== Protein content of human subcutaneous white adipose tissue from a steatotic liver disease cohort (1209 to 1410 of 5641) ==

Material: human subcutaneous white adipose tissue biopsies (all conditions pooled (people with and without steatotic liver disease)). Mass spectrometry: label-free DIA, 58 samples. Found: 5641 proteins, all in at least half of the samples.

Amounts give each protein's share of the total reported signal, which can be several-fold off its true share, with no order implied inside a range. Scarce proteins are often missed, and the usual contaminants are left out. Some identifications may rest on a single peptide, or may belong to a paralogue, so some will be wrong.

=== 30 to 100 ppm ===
- AARS1 (Alanine--tRNA ligase, cytoplasmic)
- ABI1 (Abl interactor 1)
- ACY1 (Aminoacylase-1)
- ACYP2 (Acylphosphatase-2)
- ALDH7A1 (Alpha-aminoadipic semialdehyde dehydrogenase)
- ANPEP (Aminopeptidase N)
- AP2B1 (AP-2 complex subunit beta)
- AP2M1 (AP-2 complex subunit mu)
- APBB1IP (Amyloid beta A4 precursor protein-binding family B member 1-interacting protein)
- APEX1 (DNA repair nuclease/redox regulator APEX1)
- APOOL (MICOS complex subunit MIC27)
- ARPP19 (cAMP-regulated phosphoprotein 19)
- ATL3 (Atlastin-3)
- ATOX1 (Copper transport protein ATOX1)
- ATP1B3 (Sodium/potassium-transporting ATPase subunit beta-3)
- ATP2A1 (Sarcoplasmic/endoplasmic reticulum calcium ATPase 1)
- ATP2A3 (Sarcoplasmic/endoplasmic reticulum calcium ATPase 3)
- ATP2B4 (Plasma membrane calcium-transporting ATPase 4)
- ATP6V1A (V-type proton ATPase catalytic subunit A)
- ATP6V1E1 (V-type proton ATPase subunit E 1)
- AZU1 (Azurocidin)
- BAG3 (BAG family molecular chaperone regulator 3)
- BASP1 (Brain acid soluble protein 1)
- BCL2L13 (Bcl-2-like protein 13)
- BST1 (ADP-ribosyl cyclase/cyclic ADP-ribose hydrolase 2)
- CACYBP (Calcyclin-binding protein)
- CAMP (Cathelicidin antimicrobial peptide)
- CAND1 (Cullin-associated NEDD8-dissociated protein 1)
- CCS (Copper chaperone for superoxide dismutase)
- CD14 (Monocyte differentiation antigen CD14)
- CD163 (Scavenger receptor cysteine-rich type 1 protein M130)
- CD44 (CD44 antigen)
- CD99L2 (CD99 antigen-like protein 2)
- CDH5 (Cadherin-5)
- CDKN2C (Cyclin-dependent kinase 4 inhibitor C)
- CEPT1 (Choline/ethanolaminephosphotransferase 1)
- CHMP1B (Charged multivesicular body protein 1b)
- CHMP3 (Charged multivesicular body protein 3)
- CIRBP (Cold-inducible RNA-binding protein)
- CMBL (Carboxymethylenebutenolidase homolog)
- COA6 (Cytochrome c oxidase assembly factor 6 homolog)
- COPE (Coatomer subunit epsilon)
- CSPG4 (Chondroitin sulfate proteoglycan 4)
- CSRP2 (Cysteine and glycine-rich protein 2)
- CYRIB (CYFIP-related Rac1 interactor B)
- DAG1 (Dystroglycan 1)
- DAZAP1 (DAZ-associated protein 1)
- DDB1 (DNA damage-binding protein 1)
- DDX1 (ATP-dependent RNA helicase DDX1)
- DDX20 (Probable ATP-dependent RNA helicase DDX20)
- DEK (Protein DEK)
- DENR (Density-regulated protein)
- DUSP3 (Dual specificity protein phosphatase 3)
- ECHDC3 (Enoyl-CoA hydratase domain-containing protein 3, mitochondrial)
- EIF3CL/EIF3C (Eukaryotic translation initiation factor 3 subunit C-like protein)
- EIF3I (Eukaryotic translation initiation factor 3 subunit I)
- EIF3J (Eukaryotic translation initiation factor 3 subunit J)
- EIF5 (Eukaryotic translation initiation factor 5)
- EPS15 (Epidermal growth factor receptor substrate 15)
- ERAP1 (Endoplasmic reticulum aminopeptidase 1)
- ESAM (Endothelial cell-selective adhesion molecule)
- ETF1 (Eukaryotic peptide chain release factor subunit 1)
- ETFDH (Electron transfer flavoprotein-ubiquinone oxidoreductase, mitochondrial)
- EWSR1 (RNA-binding protein EWS)
- FERRY3 (Ferry endosomal RAB5 effector complex subunit 3)
- GCLC (Glutamate--cysteine ligase catalytic subunit)
- GDI1 (Rab GDP dissociation inhibitor alpha)
- GLUL (Glutamine synthetase)
- GNAQ (Guanine nucleotide-binding protein G(q) subunit alpha)
- GNG11 (Guanine nucleotide-binding protein G(I)/G(S)/G(O) subunit gamma-11)
- GNPDA1 (Glucosamine-6-phosphate deaminase 1)
- GPAM (Glycerol-3-phosphate acyltransferase 1, mitochondrial)
- GSS (Glutathione synthetase)
- GSTM3 (Glutathione S-transferase Mu 3)
- GYG1 (Glycogenin-1)
- H6PD (GDH/6PGL endoplasmic bifunctional protein)
- HDGFL3 (Hepatoma-derived growth factor-related protein 3)
- HLA-G (HLA class I histocompatibility antigen, alpha chain G)
- HMGA1 (High mobility group protein HMG-I/HMG-Y)
- HNMT (Histamine N-methyltransferase)
- HPRT1 (Hypoxanthine-guanine phosphoribosyltransferase)
- HS2ST1 (Heparan sulfate 2-O-sulfotransferase 1)
- HSD17B12 (Very-long-chain 3-oxoacyl-CoA reductase)
- HSPB8 (Heat shock protein beta-8)
- ICAM1 (Intercellular adhesion molecule 1)
- IFI16 (Gamma-interferon-inducible protein 16)
- IGKV1-39/IGKV1D-39 (Immunoglobulin kappa variable 1-39)
- IGLV2-11 (Immunoglobulin lambda variable 2-11)
- IGLV2-8 (Immunoglobulin lambda variable 2-8)
- IGLV4-69 (Immunoglobulin lambda variable 4-69)
- IQGAP2 (Ras GTPase-activating-like protein IQGAP2)
- IST1 (IST1 homolog)
- ITGA2B (Integrin alpha-IIb)
- ITGA6 (Integrin alpha-6)
- ITGAV (Integrin alpha-V)
- IVD (Isovaleryl-CoA dehydrogenase, mitochondrial)
- JPT2 (Jupiter microtubule associated homolog 2)
- KTN1 (Kinectin)
- LAMTOR1 (Ragulator complex protein LAMTOR1)
- LAMTOR4 (Ragulator complex protein LAMTOR4)
- LGALS3BP (Galectin-3-binding protein)
- LIMA1 (LIM domain and actin-binding protein 1)
- LIMCH1 (LIM and calponin homology domains-containing protein 1)
- LIN7C (Protein lin-7 homolog C)
- LMCD1 (LIM and cysteine-rich domains protein 1)
- LXN (Latexin)
- LYPLA1 (Acyl-protein thioesterase 1)
- LYVE1 (Lymphatic vessel endothelial hyaluronic acid receptor 1)
- MAP1LC3B2/MAP1LC3B (Microtubule-associated protein 1 light chain 3 beta 2)
- MAP2K2 (Dual specificity mitogen-activated protein kinase kinase 2)
- MAPK1 (Mitogen-activated protein kinase 1)
- MAT2A (S-adenosylmethionine synthase isoform type-2)
- MESD (LRP chaperone MESD)
- MEST (Mesoderm-specific transcript homolog protein)
- MGP (Matrix Gla protein)
- MRAS (Ras-related protein M-Ras)
- MTDH (Protein LYRIC)
- MYLK (Myosin light chain kinase, smooth muscle)
- NAGK (N-acetyl-D-glucosamine kinase)
- NAPRT (Nicotinate phosphoribosyltransferase)
- NDUFA13 (NADH dehydrogenase [ubiquinone] 1 alpha subcomplex subunit 13)
- NDUFA5 (NADH dehydrogenase [ubiquinone] 1 alpha subcomplex subunit 5)
- NDUFA9 (NADH dehydrogenase [ubiquinone] 1 alpha subcomplex subunit 9, mitochondrial)
- NDUFB11 (NADH dehydrogenase [ubiquinone] 1 beta subcomplex subunit 11, mitochondrial)
- NDUFB3 (NADH dehydrogenase [ubiquinone] 1 beta subcomplex subunit 3)
- NDUFS3 (NADH dehydrogenase [ubiquinone] iron-sulfur protein 3, mitochondrial)
- NDUFV3 (NADH dehydrogenase [ubiquinone] flavoprotein 3, mitochondrial)
- NHERF2 (Na(+)/H(+) exchange regulatory cofactor NHE-RF2)
- NNT (NAD(P) transhydrogenase, mitochondrial)
- NQO2 (Ribosyldihydronicotinamide dehydrogenase [quinone])
- NSF (Vesicle-fusing ATPase)
- NUCB1 (Nucleobindin-1)
- OCIAD1 (OCIA domain-containing protein 1)
- OFD1 (Centriole and centriolar satellite protein OFD1)
- OLFML1 (Olfactomedin-like protein 1)
- OXSR1 (Serine/threonine-protein kinase OSR1)
- PACSIN2 (Protein kinase C and casein kinase substrate in neurons protein 2)
- PAFAH1B3 (Platelet-activating factor acetylhydrolase IB subunit alpha1)
- PCOLCE (Procollagen C-endopeptidase enhancer 1)
- PDLIM5 (PDZ and LIM domain protein 5)
- PEA15 (Astrocytic phosphoprotein PEA-15)
- PFDN6 (Prefoldin subunit 6)
- PFKL (ATP-dependent 6-phosphofructokinase, liver type)
- PITPNB (Phosphatidylinositol transfer protein beta isoform)
- PPP2R2A (Serine/threonine-protein phosphatase 2A 55 kDa regulatory subunit B alpha isoform)
- PROS1 (Vitamin K-dependent protein S)
- PSMB3 (Proteasome subunit beta type-3)
- PSMD2 (26S proteasome non-ATPase regulatory subunit 2)
- PSMD8 (26S proteasome non-ATPase regulatory subunit 8)
- PTBP1 (Polypyrimidine tract-binding protein 1)
- PTRHD1 (Putative peptidyl-tRNA hydrolase PTRHD1)
- RDX (Radixin)
- RMDN3 (Regulator of microtubule dynamics protein 3)
- RPL10 (Large ribosomal subunit protein uL16)
- RPL39/RPL39P5 (Large ribosomal subunit protein eL39)
- RPS10 (Small ribosomal subunit protein eS10)
- RPS21 (Small ribosomal subunit protein eS21)
- RPS29 (Small ribosomal subunit protein uS14)
- RPS5 (Small ribosomal subunit protein uS7)
- RUVBL1 (RuvB-like 1)
- S100A16 (Protein S100-A16)
- SARNP (SAP domain-containing ribonucleoprotein)
- SARS1 (Serine--tRNA ligase, cytoplasmic)
- SEC13 (Protein SEC13 homolog)
- SEC31A (Protein transport protein Sec31A)
- SERPINB8 (Serpin B8)
- SET (Protein SET)
- SGCD (Delta-sarcoglycan)
- SH3GL1 (Endophilin-A2)
- SIPA1 (Signal-induced proliferation-associated protein 1)
- SLC25A4 (ADP/ATP translocase 1)
- SLC25A5 (ADP/ATP translocase 2)
- SLC27A2 (Long-chain fatty acid transport protein 2)
- SND1 (Staphylococcal nuclease domain-containing protein 1)
- SNRNP70 (U1 small nuclear ribonucleoprotein 70 kDa)
- SNRPF (Small nuclear ribonucleoprotein F)
- SNX12 (Sorting nexin-12)
- SNX17 (Sorting nexin-17)
- SPR (Sepiapterin reductase)
- SUCLA2 (Succinate--CoA ligase [ADP-forming] subunit beta, mitochondrial)
- SYNPO (Synaptopodin)
- TBCB (Tubulin-folding cofactor B)
- TFAM (Transcription factor A, mitochondrial)
- TIMM8A (Mitochondrial import inner membrane translocase subunit Tim8 A)
- TIMM9 (Mitochondrial import inner membrane translocase subunit Tim9)
- TMOD1 (Tropomodulin-1)
- TOM1 (Target of Myb1 membrane trafficking protein)
- TRIM28 (Transcription intermediary factor 1-beta)
- TSN (Translin)
- TXNDC12 (Thioredoxin domain-containing protein 12)
- UBE2K (Ubiquitin-conjugating enzyme E2 K)
- UBE2M (NEDD8-conjugating enzyme Ubc12)
- UBXN1 (UBX domain-containing protein 1)
- UCHL3 (Ubiquitin carboxyl-terminal hydrolase isozyme L3)
- UGGT1 (UDP-glucose:glycoprotein glucosyltransferase 1)
- UQCRQ (Cytochrome b-c1 complex subunit 8)
- UTRN (Utrophin)
- VAMP2 (Vesicle-associated membrane protein 2)
- VAMP5 (Vesicle-associated membrane protein 5)
- VASP (Vasodilator-stimulated phosphoprotein)
- VPS25 (Vacuolar protein-sorting-associated protein 25)
- VPS26A (Vacuolar protein sorting-associated protein 26A)